Mouse plasma metabolites after 8 Gy gamma irradiation compared with unirradiated controls

These mice received saline infusions for two weeks as controls for iron loading. They were then given 8 Gy of total-body Cs-137 gamma irradiation in two fractions three hours apart, or no irradiation. Plasma was taken four days later and analysed by positive-mode LC-MS. This dose ablates the bone marrow.

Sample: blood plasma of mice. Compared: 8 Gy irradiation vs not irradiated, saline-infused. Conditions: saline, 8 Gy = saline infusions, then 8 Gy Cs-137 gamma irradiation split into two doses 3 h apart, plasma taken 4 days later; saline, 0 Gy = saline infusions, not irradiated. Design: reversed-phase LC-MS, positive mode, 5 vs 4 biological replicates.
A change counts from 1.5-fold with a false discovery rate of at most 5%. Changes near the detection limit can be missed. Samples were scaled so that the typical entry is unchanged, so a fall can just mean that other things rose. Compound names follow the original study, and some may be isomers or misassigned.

Of 79 compounds tested, 1 was higher and 2 lower in “saline, 8 Gy” than in “saline, 0 Gy”.

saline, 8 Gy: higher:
- Cystine [2.6-fold]

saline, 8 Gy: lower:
- Pyridoxal [4.1-fold]
- IDP [2.2-fold]

Few metabolites pass the test. Cystine, the disulfide formed when cysteine is oxidized, goes up. Pyridoxal (vitamin B6) and inosine diphosphate go down.